Tetraspanin (CD9), Cavia porcellus [A0A286XXW3]

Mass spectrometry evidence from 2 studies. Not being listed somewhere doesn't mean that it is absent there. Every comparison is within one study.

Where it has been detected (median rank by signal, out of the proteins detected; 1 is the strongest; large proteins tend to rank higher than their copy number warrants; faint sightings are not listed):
* cochlea: rank 100 of 1300 (1 study)
* sclera: rank 1800 of 6100 (1 study)
* choroid: rank 2500 of 6700 (1 study)
* retina: rank 3200 of 6600 (1 study)